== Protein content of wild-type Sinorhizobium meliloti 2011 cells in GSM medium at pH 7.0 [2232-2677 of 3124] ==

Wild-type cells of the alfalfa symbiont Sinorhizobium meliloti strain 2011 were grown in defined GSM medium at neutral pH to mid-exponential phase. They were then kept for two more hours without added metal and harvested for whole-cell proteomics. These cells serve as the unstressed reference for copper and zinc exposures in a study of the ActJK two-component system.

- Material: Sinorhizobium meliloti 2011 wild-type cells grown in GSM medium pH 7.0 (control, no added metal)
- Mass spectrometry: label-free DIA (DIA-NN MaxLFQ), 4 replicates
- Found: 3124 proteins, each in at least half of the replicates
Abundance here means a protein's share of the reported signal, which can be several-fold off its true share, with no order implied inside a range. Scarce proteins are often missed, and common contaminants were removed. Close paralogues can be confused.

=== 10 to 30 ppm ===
- aau3 (Protein aau3)
- actP1 (Copper-transporting ATPase 1)
- actP2 (Copper-transporting ATPase 2)
- acyP (Acylphosphatase)
- adhA (Alcohol dehydrogenase)
- afr (1,5-anhydro-D-fructose reductase)
- anmK (Anhydro-N-acetylmuramic acid kinase)
- asnO (asparagine synthase (glutamine-hydrolyzing))
- bcoE-bcoF (L-carnitine dehydrogenase/betainyl-CoA thioesterase)
- bcoG (3-dehydrocarnitine:acetyl-CoA trimethylamine transferase)
- betI (HTH-type transcriptional regulator BetI)
- bkdAb (Probable 2-oxoisovalerate dehydrogenase beta subunit)
- ccmA (Cytochrome c biogenesis ATP-binding export protein CcmA)
- cfa1 (Cyclopropane-fatty-acyl-phospholipid synthase)
- cheA (Chemotaxis protein CheA)
- cheD (Probable chemoreceptor glutamine deamidase CheD)
- clpP1 (ATP-dependent Clp protease proteolytic subunit 1)
- cobL (Probable precorrin-6Y C5,15-methyltransferase (Decarboxylating) protein)
- corA1 (Magnesium transport protein CorA)
- cyaF7 (Adenylate cyclase protein)
- cyaG1 (Adenylate/guanylate cyclase)
- cyoA (Ubiquinol oxidase polypeptide II)
- cysP2 (ABC-type sulfate transport system, periplasmic component)
- cysQ (3'(2'),5'-bisphosphate nucleotidase CysQ)
- dctB (C4-dicarboxylate transport sensor protein DctB)
- dctD (C4-dicarboxylate transport transcriptional regulatory protein DctD)
- dht (D-hydantoinase (Dihydropyrimidinase))
- dnaA (Chromosomal replication initiator protein DnaA)
- eda1 (2-dehydro-3-deoxy-phosphogluconate aldolase)
- exoM (Succinoglycan biosynthesis protein ExoM)
- flgD (Basal-body rod modification protein FlgD)
- flgI (Flagellar P-ring protein)
- flhB (Flagellar biosynthetic protein FlhB)
- fliM (Flagellar motor switch protein FliM)
- fliN (Flagellar motor switch protein FliN)
- fliP (Flagellar biosynthetic protein FliP)
- ftsX (Cell division protein)
- gabD3 (GabD3 succinate-semialdehyde dehdyrogenase)
- galE (UDP-glucose 4-epimerase)
- gbpR (Probable transcriptional regulator, lysR family,possibly activator of the expression of chvE protein)
- genX (Lysyl-tRNA synthetase)
- glnT (Glutamine synthetase)
- glxC (Protein GlxC)
- gph2 (Phosphoglycolate phosphatase)
- gst10 (Glutathione S-transferase)
- gst6 (Glutathione S-transferase)
- helO (ATP-dependent helicase)
- hemH (Ferrochelatase)
- hisG (ATP phosphoribosyltransferase)
- hmp (Flavohemoprotein)
- hsdS (Specificity protein S)
- hspC2 (HspC2 heat shock protein)
- hutH (Histidine ammonia-lyase)
- hutH2 (Histidine ammonia-lyase)
- ilvD1 (Putative dehydratase IlvD1)
- iolB (Myo-inositol catabolism protein)
- irr (Ferric uptake regulation protein)
- ispE (4-diphosphocytidyl-2-C-methyl-D-erythritol kinase)
- ivdH (Isovaleryl-CoA dehydrogenase protein)
- kefB2 (Probable glutathione-regulated potassium-efflux system protein)
- kpsF1 (Arabinose-5-phosphate isomerase)
- kpsT (Capsular-polysaccharide-transporting ATPase)
- lacZ1 (Beta-galactosidase)
- ligT (RNA 2',3'-cyclic phosphodiesterase)
- lpxB (Lipid-A-disaccharide synthase)
- lrp1 (Probable leucine-responsive regulatory protein)
- macA (Membrane-fusion protein)
- maiA (Maleylacetoacetate isomerase)
- map2 (Methionine aminopeptidase)
- mcpW (Probable methyl accepting chemotaxis transmembrane protein)
- miaA (tRNA dimethylallyltransferase)
- moaA (GTP 3',8-cyclase)
- moaB (Molybdenum cofactor biosynthesis protein B)
- msrA2 (Peptide methionine sulfoxide reductase MsrA 2)
- msrB1 (Peptide methionine sulfoxide reductase MsrB 1)
- msrP (Protein-methionine-sulfoxide reductase catalytic subunit MsrP)
- mttB2 (Methyltransferase)
- mutM (Formamidopyrimidine-DNA glycosylase)
- mutT (Mutator protein 7,8-dihydro-8-oxoguanine-triphosphatase)
- ndiB (NdiB)
- nrtC (Nitrate transporter, ATP binding protein)
- nthB (Nitrile hydratase subunit beta)
- pabB (Para-aminobenzoate synthase component 1)
- pdxA2 (Putative D-threonate 4-phosphate dehydrogenase)
- pecS (Transcriptional regulator, MarR family)
- perM (Permease)
- phaD (Probable K(+)/H(+) antiporter subunit D)
- phnA (Probable alkylphosphonate uptake protein)
- pleD (Response regulator containing a CheY-like receiver domain and a GGDEF domain)
- puuA (Gamma-glutamylputrescine synthetase)
- qxtA (Quinol oxidase subunit I transmembrane protein)
- R00132 (Adenine deaminase)
- R00164 (Transposase for insertion sequence element ISRM3)
- R00370 (Uncharacterized protein R00370)
- R01807 (UPF0283 membrane protein R01807)
- R03186 (UPF0434 protein R03186)
- RB0873 (UPF0194 membrane protein RB0873)
- RB1450 (Uncharacterized HTH-type transcriptional regulator RB1450)
- RB1464 (Putative 4-hydroxythreonine-4-phosphate dehydrogenase 2)
- rkpG (Acyltransferase)
- rkpJ (Capsule polysaccharide export protein)
- rkpZ1 (Probable lipopolysaccharide processing protein)
- rlmN (Dual-specificity RNA methyltransferase RlmN)
- rnhA (Ribonuclease H)
- rpmJ (Large ribosomal subunit protein bL36)
- rpoE4 (RNA polymerase sigma-E factor (Sigma-24) protein)
- rpoE5 (RNA polymerase sigma factor)
- rpoN (RNA polymerase sigma-54 factor)
- rsmA (Ribosomal RNA small subunit methyltransferase A)
- ruvA (Holliday junction branch migration complex subunit RuvA)
- sda (L-serine dehydratase)
- selA (L-seryl-tRNA(Sec) selenium transferase)
- sinI (Acyl-homoserine-lactone synthase)
- SMa0025 (Transglutaminase-like domain-containing protein)
- SMa0059 (Short chain alcohol dehydrogenase-related dehydrogenase)
- SMa0065 (Transcriptional regulator, GntR family)
- SMa0113 (Blue-light-activated histidine kinase)
- SMa0121 (Uncharacterized protein)
- SMa0157 (ABC transporter, periplasmic solute-binding protein)
- SMa0160 (Transcriptional regulator, GntR family)
- SMa0166 (Uncharacterized protein)
- SMa0169 (Methyltransferase)
- SMa0235 (Dihydroxy-acid dehydratase)
- SMa0237 (Dehydrogenase)
- SMa0246 (Transcriptional regulator, GntR family)
- SMa0267 (Transcriptional regulator, GntR family)
- SMa0349 (Pyrroline-5-carboxylate reductase catalytic N-terminal domain-containing protein)
- SMa0372 (Transcriptional regulator, LysR family)
- SMa0403 (Aminoglycoside phosphotransferase domain-containing protein)
- SMa0496 (Transcriptional regulator)
- SMa0518 (Ethyl tert-butyl ether degradation EthD)
- SMa0520 (Transcriptional regulator, RpiR family)
- SMa0572 (Type II toxin-antitoxin system RelE/ParE family toxin)
- SMa0599 (Alpha/beta fold hydrolase)
- SMa0699 (Histidine kinase)
- SMa0719 (Short chain alcohol dehydrogenase-related dehydrogenase)
- SMa0985 (Transcriptional regulator, LysR family)
- SMa1086 (CBS domain-containing protein)
- SMa1126 (Zinc metalloprotease)
- SMa1131 (Metallo-beta-lactamase superfamily protein)
- SMa1169 (Uncharacterized protein)
- SMa1176 (N-acetyltransferase domain-containing protein)
- SMa1178 (Rubrerythrin diiron-binding domain-containing protein)
- SMa1327 (AB hydrolase-1 domain-containing protein)
- SMa1355 (DUF1206 domain-containing protein)
- SMa1367 (Short chain alcohol dehydrogenase-related dehydrogenase)
- SMa1442 (Transcriptional regulator, GntR family)
- SMa1493 (Transcriptional regulator, LysR family)
- SMa1548 (Diguanylate cyclase/phosphodiesterase)
- SMa1688 (Two-component response regulator)
- SMa1706 (Uncharacterized protein)
- SMa1724 (Isochorismatase family protein)
- SMa1747 (TonB-dependent siderophore receptor)
- SMa1757 (Short chain alcohol dehydrogenase-related dehydrogenase)
- SMa1760 (Phosphotransferase)
- SMa1769 (DUF551 domain-containing protein)
- SMa1814 (Major facilitator superfamily (MFS) profile domain-containing protein)
- SMa1867 (Transcriptional regulator, AsnC/Lrp family)
- SMa1887 (Transcriptional regulator)
- SMa1893 (Transcriptional regulator, LysR family)
- SMa1956 (HTH lysR-type domain-containing protein)
- SMa1987 (Transcriptional regulator, LysR family)
- SMa1990 (Type II toxin-antitoxin system HicB family antitoxin)
- SMa2151 (DNA-binding protein)
- SMa2199 (ABC transporter, periplasmic solute-binding protein)
- SMa2233 (DUF3102 domain-containing protein)
- SMa2235 (Restriction endonuclease)
- SMa2267 (VOC domain-containing protein)
- SMa2297 (SH3b domain-containing protein)
- SMa2325 (Response regulator)
- SMa2341 (Transcriptional regulator, LysR family)
- SMa2365 (ABC transporter, ATP-binding protein)
- SMa2383 (Dehydrogenase, Zn-dependent)
- SMa5002 (PepSY domain-containing protein)
- SMa5007 (Possible transcriptional regulator)
- SMc00022 (DUF721 domain-containing protein)
- SMc00062 (SH3b domain-containing protein)
- SMc00109 (Probable transcriptional regulator)
- SMc00115 (VOC domain-containing protein)
- SMc00146 (Transcription regulator)
- SMc00148 (Pyridoxamine 5'-phosphate oxidase putative domain-containing protein)
- SMc00164 (Phytanoyl-CoA dioxygenase)
- SMc00174 (Probable ABC transporter)
- SMc00186 (ABC transporter ATP-binding transmembrane protein)
- SMc00278 (Transcription regulator AsnC family)
- SMc00331 (Hypothetical transmembrane protein)
- SMc00338 (Lectin-like protein BA14k)
- SMc00341 (Uncharacterized protein)
- SMc00367 (Nuclear transport factor 2 family protein)
- SMc00379 (NAD(P)H dehydrogenase)
- SMc00459 (Dipeptide epimerase)
- SMc00477 (DUF1254 domain-containing protein)
- SMc00478 (DUF1254 domain-containing protein)
- SMc00484 (AAA+ ATPase domain-containing protein)
- SMc00489 (Acyloxyacyl hydrolase)
- SMc00499 (Hypothetical transmembrane protein)
- SMc00506 (Hypothetical transmembrane protein)
- SMc00514 (Monooxygenase)
- SMc00516 (VWA domain-containing protein)
- SMc00520 (TfoX N-terminal domain-containing protein)
- SMc00548 (Conserved hypothetical signal peptide protein)
- SMc00617 (Uncharacterized protein)
- SMc00667 (HutD family protein)
- SMc00688 (UPF0033 domain-containing protein)
- SMc00707 (DUF985 domain-containing protein)
- SMc00709 (Methyltransferase type 11 domain-containing protein)
- SMc00730 (Hypothetical transmembrane protein)
- SMc00736 (DNA-3-methyladenine glycosidase II)
- SMc00802 (Uncharacterized protein)
- SMc00804 (Helix-turn-helix domain-containing protein)
- SMc00821 (DUF1127 domain-containing protein)
- SMc00823 (HTH cro/C1-type domain-containing protein)
- SMc00838 (Hypothetical transmembrane protein)
- SMc00878 (Transcriptional regulator)
- SMc00879 (Transcriptional regulator)
- SMc00896 (Inositol monophosphatase family protein)
- SMc00961 (Winged helix-turn-helix domain-containing protein)
- SMc00965 (Acyl-CoA synthase)
- SMc00968 (Quinone oxidoreductase)
- SMc00971 (Probable pirin-related protein)
- SMc00973 (Probable hemolysin)
- SMc00996 (Penicillin-binding protein)
- SMc00997 (Conserved hypothetical transmembrane protein)
- SMc01002 (CBS domain-containing protein)
- SMc01019 (Phospholipase)
- SMc01092 (Transcriptional regulator)
- SMc01136 (Hypothetical transmembrane protein)
- SMc01176 (SpoVT-AbrB domain-containing protein)
- SMc01184 (Hypothetical transmembrane protein)
- SMc01198 (Hypothetical transmembrane protein)
- SMc01203 (Hypothetical transmembrane protein)
- SMc01229 (N-acetyltransferase)
- SMc01230 (Transglycosylase transmembrane protein)
- SMc01367 (Nudix hydrolase domain-containing protein)
- SMc01374 (L,D-transpeptidase family protein)
- SMc01404 (Aspartate racemase)
- SMc01409 (Uncharacterized protein)
- SMc01420 (Transmembrane regulator (Anti-sigma factor))
- SMc01426 (Methyltransferase type 11 domain-containing protein)
- SMc01446 (Uncharacterized protein)
- SMc01507 (Blue-light-activated histidine kinase)
- SMc01522 (HTH tetR-type domain-containing protein)
- SMc01545 (N-acetyltransferase domain-containing protein)
- SMc01549 (Lectin)
- SMc01561 (Transglycosylase SLT domain-containing protein)
- SMc01622 (Oxidoreductase)
- SMc01625 (Polyol ABC transporter, ATP-binding component)
- SMc01647 (Probable ABC transporter)
- SMc01651 (Probable transcriptional regulator)
- SMc01656 (Aldehyde dehydrogenase)
- SMc01660 (DUF3426 domain-containing protein)
- SMc01716 (histidine kinase)
- SMc01765 (Hypothetical transmembrane protein)
- SMc01775 (Acetyltransferase)
- SMc01805 (Hypothetical transmembrane protein)
- SMc01824 (N-acetyltransferase domain-containing protein)
- SMc01836 (DNA-binding protein)
- SMc01935 (ABC transport system, permease)
- SMc01957 (Uncharacterized protein)
- SMc01974 (Transcription regulator GntR family)
- SMc01980 (Sugar import ATP-binding protein)
- SMc01990 (Ferredoxin reductase)
- SMc01991 (Dicarbonyl/L-xylulose reductase)
- SMc02016 (Ferredoxin reductase)
- SMc02030 (Transcription regulator LysR family)
- SMc02069 (SMC-Scp complex subunit ScpB)
- SMc02070 (Segregation/condensation protein A)
- SMc02090 (DUF1009 domain-containing protein)
- SMc02150 (Nitronate monooxygenase domain-containing protein)
- SMc02220 (Hypothetical transmembrane protein)
- SMc02237 (ATP-dependent helicase)
- SMc02247 (Conserved hypothetical signal peptide protein)
- SMc02306 (DUF2948 family protein)
- SMc02309 (protein-tyrosine-phosphatase)
- SMc02318 (YbaK/aminoacyl-tRNA synthetase-associated domain-containing protein)
- SMc02351 (Globin)
- SMc02367 (histidine kinase)
- SMc02374 (Uncharacterized protein)
- SMc02380 (Zinc-type alcohol dehydrogenase-like protein)
- SMc02381 (HTH hxlR-type domain-containing protein)
- SMc02382 (DAGKc domain-containing protein)
- SMc02417 (Allantoin and other purine derivative ABC transporter, periplasmic solute-binding component)
- SMc02444 (Competence protein F)
- SMc02548 (CENP-V/GFA domain-containing protein)
- SMc02573 (Hypothetical transmembrane protein)
- SMc02579 (Cytochrome P450 monooxygenase)
- SMc02646 (Glycerophosphoryl diester phosphodiesterase)
- SMc02685 (Hypothetical transmembrane protein)
- SMc02687 (Isocitrate lyase/phosphoenolpyruvate mutase family protein)
- SMc02699 (Small metal-binding protein)
- SMc02756 (histidine kinase)
- SMc02774 (D-fucose, pyruvic acid or L-fucose ABC transporter, periplasmic substrate-binding component)
- SMc02783 (HTH-type transcriptional regulator)
- SMc02784 (Smr domain-containing protein)
- SMc02826 (HTH marR-type domain-containing protein)
- SMc02830 (Taurine, valine, isoleucine and leucine ABC transporter, permease component)
- SMc02831 (Taurine, valine, isoleucine and leucine ABC transporter, permease component)
- SMc02854 (Hypothetical signal peptide protein)
- SMc02856 (peptidoglycan glycosyltransferase)
- SMc02870 (Probable oxidoreductase)
- SMc02893 (Probable transcriptional regulator)
- SMc02984 (Transcription regulator)
- SMc03094 (Aminoglycoside 3'-phosphotransferase)
- SMc03154 (CYTH domain-containing protein)
- SMc03165 (Transcription regulator LacI family)
- SMc03245 (Amidase)
- SMc03251 (DUF1611 domain-containing protein)
- SMc03763 (Cytosine-specific methyltransferase)
- SMc03782 (Hypothetical signal peptide protein)
- SMc03784 (Hypothetical transmembrane protein)
- SMc03796 (RidA family protein)
- SMc03812 (Oxidoreductase)
- SMc03824 (Transcription regulator, MarR family)
- SMc03942 (Diguanylate cyclase/phosphodiesterase)
- SMc03959 (DNA ligase (ATP))
- SMc03970 (Zn-dependent hydrolase)
- SMc03973 (Metallophosphoesterase)
- SMc03974 (5-formyltetrahydrofolate cyclo-ligase)
- SMc03987 (MFS-type transporter)
- SMc04004 (Hypothetical signal peptide protein)
- SMc04015 (Diguanylate cyclase)
- SMc04043 (N-formylglutamate amidohydrolase)
- SMc04055 (Transcription regulator LysR family)
- SMc04126 (ABC transporter, permease)
- SMc04135 (Amino acid or peptide ABC transporter, periplasmic solute-binding component)
- SMc04139 (Oxidoreductase)
- SMc04142 (SMP-30/Gluconolactonase/LRE-like region domain-containing protein)
- SMc04143 (Transcription regulator)
- SMc04163 (Transcription regulator lysR family)
- SMc04164 (DUF1127 domain-containing protein)
- SMc04176 (Mechanosensitive ion channel family protein)
- SMc04181 (Hypothetical transmembrane protein)
- SMc04221 (GNAT family N-acetyltransferase)
- SMc04239 (Uncharacterized protein)
- SMc04271 (PhzF family phenazine biosynthesis protein)
- SMc04277 ((3R)-hydroxymyristoyl-[acyl carrier] dehydratase transmembrane protein)
- SMc04289 (Solute-binding protein)
- SMc04290 (Probable amidase)
- SMc04334 (Formyltransferase)
- SMc04340 (Methylenetetrahydrofolate reductase)
- SMc04344 (Hypothetical signal peptide protein)
- SMc04363 (HTH rpiR-type domain-containing protein)
- SMc04398 (Enoyl-CoA hydratase)
- SMc04440 (Lectin-like protein BA14k)
- SMc04448 (Phospholipase D)
- smeIM (DNA methyltransferase CcrM)
- smoS (Probable sorbitol dehydrogenase (L-iditol 2-dehydrogenase))
- smpB (SsrA-binding protein)
- SM_b20062 (Type II toxin-antitoxin system ParD family antitoxin)
- SM_b20101 (Probable oxidoreductase)
- SM_b20107 (Dihydrodipicolinate synthase family protein)
- SM_b20121 (Type II toxin-antitoxin system ParD family antitoxin)
- SM_b20147 (Alcohol dehydrogenase)
- SM_b20162 (Probable transcriptional regulator)
- SM_b20163 (FIST signal transduction protein)
- SM_b20184 (ABC transporter ATP-binding protein)
- SM_b20218 (histidine kinase)
- SM_b20265 (Amino acid ABC transporter permease protein)
- SM_b20283 (Probable spermidineputrescine ABC transporter permease protein)
- SM_b20295 (ABC transporter)
- SM_b20303 (Uncharacterized protein)
- SM_b20317 (ABC sugar transporter, ATP-binding protein)
- SM_b20323 (Transcriptional regulator protein)
- SM_b20336 (Uncharacterized protein)
- SM_b20344 (Transcriptional regulator protein)
- SM_b20346 (Efflux transmembrane protein)
- SM_b20367 (Transcriptional regulator protein)
- SM_b20368 (Efflux transporter)
- SM_b20384 (Membrane dipeptidase)
- SM_b20405 (Transcriptional regulator protein)
- SM_b20410 (ABC transporter, periplasmic solute-binding protein)
- SM_b20422 (Alcohol dehydrogenase)
- SM_b20426 (Aspartate transaminase)
- SM_b20451 (ATP-binding protein)
- SM_b20468 (Sensory transduction DNA-binding response regulator protein)
- SM_b20483 (Probable transcriptional regulator)
- SM_b20500 (Aldoketo reductase protein)
- SM_b20501 (Transcriptional regulator protein)
- SM_b20541 (Transposase)
- SM_b20560 (HMA domain-containing protein)
- SM_b20596 (Uncharacterized protein)
- SM_b20602 (ABC transporter, ATP-binding protein)
- SM_b20607 (Activator of Hsp90 ATPase homologue 1-like C-terminal domain-containing protein)
- SM_b20620 (Sugar ABC transporter)
- SM_b20685 (DNA ligase (ATP))
- SM_b20710 (3-hydroxyisobutyrate dehydrogenase)
- SM_b20715 (Transcriptional regulator, LysR family protein)
- SM_b20717 (Transcriptional regulator, LacI family protein)
- SM_b20720 (Sugar uptake ABC transporter periplasmic solute-binding protein)
- SM_b20723 (Iron ABC transporter periplasmic solute-binding protein)
- SM_b20814 (Sulfotransferase family protein)
- SM_b20817 (Transcriptional regulator, LacI family protein)
- SM_b20825 (Acetyltransferase, cysElacA/lpxA/nodL family protein)
- SM_b20868 (histidine kinase)
- SM_b20878 (MnmC-like methyltransferase domain-containing protein)
- SM_b20981 (C4-dicarboxylate transporter periplasmic solute-binding protein)
- SM_b20989 (Stomatin-like protein)
- SM_b20991 (FAD-dependent urate hydroxylase HpyO/Asp monooxygenase CreE-like FAD/NAD(P)-binding domain-containing protein)
- SM_b21021 (Transcriptional regulator protein)
- SM_b21022 (Probable sugar kinase, probably EGGY family protein)
- SM_b21023 (ABM domain-containing protein)
- SM_b21093 (Transcriptional regulator, LysR family protein)
- SM_b21102 (Transcriptional regulator protein)
- SM_b21123 (Hypothetical membrane-anchored protein, similar to putative translation initiation inhibitor)
- SM_b21127 (Antitoxin Xre/MbcA/ParS-like toxin-binding domain-containing protein)
- SM_b21135 (ABC transporter, periplasmic solute-binding protein)
- SM_b21140 (Transcriptional regulator, IclR family)
- SM_b21148 (Probable oxidoreductase)
- SM_b21151 (ABC transporter, periplasmic solute-binding protein)
- SM_b21161 (Microcystinase C)
- SM_b21187 (MerR family transcriptional regulator)
- SM_b21198 (ABC transporter, permease)
- SM_b21200 (Two-component response regulator protein)
- SM_b21202 (Probable dioxygenase)
- SM_b21209 (histidine kinase)
- SM_b21222 (Transcriptional regulator)
- SM_b21240 (MPA1 family auxiliary surface saccharide export protein)
- SM_b21247 (PIG-L family deacetylase)
- SM_b21250 (Glycosyltransferase protein)
- SM_b21252 (Glycosyltransferase protein)
- SM_b21262 (Mureinpeptideoligopeptide ABC transporter permease protein)
- SM_b21272 (LacI family transcritional regulator protein)
- SM_b21303 (Hypothetical membrane-anchored protein)
- SM_b21341 (Phytanoyl-CoA dioxygenase)
- SM_b21345 (ABC transporter, periplasmic solute-binding protein)
- SM_b21353 (ABC transporter, periplasmic solute-binding protein)
- SM_b21374 (Fructokinase)
- SM_b21426 (Sugar nucleotide oxidoreductaseepimerase protein)
- SM_b21438 (ABC transporter, periplasmic solute-binding protein)
- SM_b21439 (RidA family protein)
- SM_b21456 (Uncharacterized protein)
- SM_b21464 (Transcriptional regulator, gntR family protein)
- SM_b21467 (Uncharacterized protein)
- SM_b21500 (Glycosyltransferase protein)
- SM_b21550 (Sulphur transport domain-containing protein)
- SM_b22020 (DUF899 domain-containing protein)
- sodC (Superoxide dismutase)
- stcD (Probable N-methylproline demethylase)
- tadA (tRNA-specific adenosine deaminase)
- thuF (ThuF, ABC transporter, permease)
- trmL (tRNA (cytidine(34)-2'-O)-methyltransferase)
- uppS (Isoprenyl transferase)
- ureF (Urease accessory protein UreF)
- uxuA (Mannonate dehydratase)
- yciB (Inner membrane-spanning protein YciB)
- ydiU (Protein nucleotidyltransferase YdiU)